**Proximity labeling of ectromelia virus C15 protein neighbours in cultured mouse cells**

C15 is the ectromelia virus member of the orthopoxvirus B22 family, large viral proteins that block T cell activation. It is cut by the host protease furin into an N-terminal piece with a predicted MHC class I-like domain, a lipid raft-associated C-terminal piece and a disordered intracellular fragment. Here C15 was fused to TurboID, an enzyme that biotinylates proteins within a few nanometres, and biotinylated mouse proteins were captured on streptavidin. The captures were compared with those from cells expressing a control TurboID construct.

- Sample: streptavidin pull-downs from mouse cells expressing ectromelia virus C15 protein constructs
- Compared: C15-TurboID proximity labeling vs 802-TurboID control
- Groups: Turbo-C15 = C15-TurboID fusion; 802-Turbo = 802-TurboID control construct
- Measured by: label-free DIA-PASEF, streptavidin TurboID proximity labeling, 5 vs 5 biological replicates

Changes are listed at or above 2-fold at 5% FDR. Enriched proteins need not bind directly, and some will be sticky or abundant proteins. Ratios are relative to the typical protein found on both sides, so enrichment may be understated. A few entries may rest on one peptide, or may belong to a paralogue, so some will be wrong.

Of 4776 proteins tested, 93 were enriched.

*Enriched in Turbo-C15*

| Symbol | Description | Factor | Replicates agreeing |
| --- | --- | --- | --- |
| Gas1 | Growth arrest-specific protein 1 | 8.6× | 5/5 |
| Gfpt2 | Glutamine--fructose-6-phosphate aminotransferase [isomerizing] 2 | 7.4× | 5/5 |
| Agfg2 | Arf-GAP domain and FG repeat-containing protein 2 | 6.7× | 5/5 |
| Rnf2 | E3 ubiquitin-protein ligase RING2 | 4.2× | 3/3 |
| Adss2 | Adenylosuccinate synthetase isozyme 2 | 4.1× | 3/3 |
| Osmr | Oncostatin-M-specific receptor subunit beta | 3.9× | 5/5 |
| Cul7 | Cullin-7 | 3.6× | 5/5 |
| Rab3il1 | Guanine nucleotide exchange factor for Rab-3A | 3.6× | 5/5 |
| Agfg1 | Arf-GAP domain and FG repeat-containing protein 1 | 3.6× | 5/5 |
| Clint1 | Clathrin interactor 1 | 3.5× | 5/5 |
| Picalm | Phosphatidylinositol-binding clathrin assembly protein | 3.5× | 5/5 |
| Snx3 | Sorting nexin-3 | 3.2× | 5/5 |
| Cdkn2b | Cyclin-dependent kinase 4 inhibitor B | 2.9× | 5/5 |
| Col6a1 | Collagen alpha-1(VI) chain | 2.9× | 5/5 |
| Necap2 | Adaptin ear-binding coat-associated protein 2 | 2.8× | 5/5 |
| Cirbp | Cold-inducible RNA-binding protein | 2.8× | 5/5 |
| Rbm4b | RNA-binding protein 4B | 2.7× | 2/2 |
| Utp20 | Small subunit processome component 20 homolog | 2.7× | 3/3 |
| Tead1 | Transcriptional enhancer factor TEF-1 | 2.6× | 2/2 |
| Ubash3b | Ubiquitin-associated and SH3 domain-containing protein B | 2.6× | 5/5 |
| Pdxdc1 | Pyridoxal-dependent decarboxylase domain-containing protein 1 | 2.6× | 5/5 |
| Mrc2 | C-type mannose receptor 2 | 2.6× | 5/5 |
| Fbxw8 | F-box/WD repeat-containing protein 8 | 2.6× | 5/5 |
| Dab2 | Disabled homolog 2 | 2.6× | 5/5 |
| Hsd11b1 | 11-beta-hydroxysteroid dehydrogenase 1 | 2.6× | 5/5 |
| Egfr | Epidermal growth factor receptor | 2.5× | 5/5 |
| Golga4 | Golgin subfamily A member 4 | 2.5× | 5/5 |
| Gstt1 | Glutathione S-transferase theta-1 | 2.5× | 5/5 |
| Nacc2 | Nucleus accumbens-associated protein 2 | 2.5× | 5/5 |
| Fyb1 | FYN-binding protein 1 | 2.5× | 3/3 |
| Slc16a10 | Monocarboxylate transporter 10 | 2.5× | 5/5 |
| Nin | Ninein | 2.4× | 2/2 |
| Ctdsp2 | Carboxy-terminal domain RNA polymerase II polypeptide A small phosphatase 2 | 2.4× | 5/5 |
| Steap3 | Metalloreductase STEAP3 | 2.4× | 5/5 |
| Ngef | Ephexin-1 | 2.3× | 5/5 |
| Mrpl20 | Large ribosomal subunit protein bL20m | 2.3× | 5/5 |
| Gmnn | Geminin | 2.3× | 5/5 |
| Ppil2 | RING-type E3 ubiquitin-protein ligase PPIL2 | 2.2× | 5/5 |
| Hnrnpa2b1 | Heterogeneous nuclear ribonucleoproteins A2/B1 | 2.2× | 5/5 |
| Pyroxd2 | Pyridine nucleotide-disulfide oxidoreductase domain-containing protein 2 | 2.2× | 5/5 |
| Mrpl50 | Large ribosomal subunit protein mL50 | 2.2× | 5/5 |
| Myo6 | Unconventional myosin-VI | 2.2× | 5/5 |
| Stk17b | Serine/threonine-protein kinase 17B | 2.2× | 5/5 |
| Ext2 | Exostosin-2 | 2.2× | 5/5 |
| Znf326 | DBIRD complex subunit ZNF326 | 2.2× | 4/4 |
| Rdh10 | Retinol dehydrogenase 10 | 2.2× | 3/3 |
| Rbm7 | RNA-binding protein 7 | 2.2× | 3/3 |
| Stmn2 | Stathmin-2 | 2.2× | 5/5 |
| Tgfbr3 | Transforming growth factor beta receptor type 3 | 2.1× | 5/5 |
| Enpp1 | Ectonucleotide pyrophosphatase/phosphodiesterase family member 1 | 2.1× | 5/5 |
| Fiz1 | Flt3-interacting zinc finger protein 1 | 2.1× | 4/4 |
| Actr8 | Actin-related protein 8 | 2.1× | 5/5 |
| Gtf2ird1 | General transcription factor II-I repeat domain-containing protein 1 | 2.1× | 5/5 |
| Q1RMK2 |  | 2.1× | 4/4 |
| Postn | Periostin | 2.1× | 4/4 |
| Bet1l | BET1-like protein | 2.1× | 5/5 |
| Foxc2 | Forkhead box protein C2 | 2.1× | 4/4 |
| Lrrc58 | Leucine-rich repeat-containing protein 58 | 2.1× | 5/5 |
| Hnrnpa0 | Heterogeneous nuclear ribonucleoprotein A0 | 2.1× | 5/5 |
| Ipp | Actin-binding protein IPP | 2.1× | 5/5 |
| Uhrf2 | E3 ubiquitin-protein ligase UHRF2 | 2.1× | 5/5 |
| Cav2 | Caveolin-2 | 2× | 5/5 |
| Kdm2b | Lysine-specific demethylase 2B | 2× | 4/4 |
| Ahcyl2 | Putative adenosylhomocysteinase 3 | 2× | 5/5 |
| Rai1 | Retinoic acid-induced protein 1 | 2× | 3/3 |
| Mrpl57 | Large ribosomal subunit protein mL63 | 2× | 5/5 |
| Farp2 | FERM, ARHGEF and pleckstrin domain-containing protein 2 | 2× | 5/5 |

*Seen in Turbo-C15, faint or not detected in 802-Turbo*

| Gene name | Name | Replicates detected |
| --- | --- | --- |
| Obsl1 | Obscurin-like protein 1 | 5/5 |
| Vamp5 | Vesicle-associated membrane protein 5 | 5/5 |
| Crip2 | Cysteine-rich protein 2 | 5/5 |
| Stx7 | Syntaxin-7 | 4/5 |
| Plscr3 | Phospholipid scramblase 3 | 5/5 |
| Snap23 | Synaptosomal-associated protein 23 | 5/5 |
| Lmcd1 | LIM and cysteine-rich domains protein 1 | 4/5 |
| Zbtb7a | Zinc finger and BTB domain-containing protein 7A | 4/5 |
| H60b | Histocompatibility antigen 60b | 4/5 |
| Abhd6 | Monoacylglycerol lipase ABHD6 | 5/5 |
| Ranbp3l | Ran-binding protein 3-like | 5/5 |
| Taf1b | TATA box-binding protein-associated factor RNA polymerase I subunit B | 4/5 |
| Sdsl | Serine dehydratase-like | 5/5 |
| Map3k6 | Mitogen-activated protein kinase kinase kinase 6 | 5/5 |
| Palm | Paralemmin-1 | 5/5 |
| Tmem176b | Transmembrane protein 176B | 5/5 |
| Ptx3 | Pentraxin-related protein PTX3 | 4/5 |
| Vamp8 | Vesicle-associated membrane protein 8 | 5/5 |
| Gstk1 | Glutathione S-transferase kappa 1 | 4/5 |
| Ifitm3 | Interferon-induced transmembrane protein 3 | 5/5 |
| Mrpl44 | Large ribosomal subunit protein mL44 | 4/5 |
| Nlrp4e | NACHT, LRR and PYD domains-containing protein 4E | 5/5 |
| Map3k5 | Mitogen-activated protein kinase kinase kinase 5 | 5/5 |
| Grik2 | Glutamate receptor ionotropic, kainate 2 | 5/5 |
| Mmp23 | Matrix metalloproteinase-23 | 5/5 |
| Spred1 | Sprouty-related, EVH1 domain-containing protein 1 | 4/5 |

The most enriched proteins include much cell-surface and endocytic machinery: the GPI-anchored raft protein Gas1, receptors such as Egfr, Osmr and Mrc2, and clathrin adaptors including Picalm, Clint1, Necap2, Dab2, Agfg1 and Agfg2. This fits a membrane protein that travels through the secretory and endocytic routes, though several nuclear proteins are also enriched. Proximity labeling reports neighbours rather than direct binding partners, and the viral bait itself is not in the mouse database.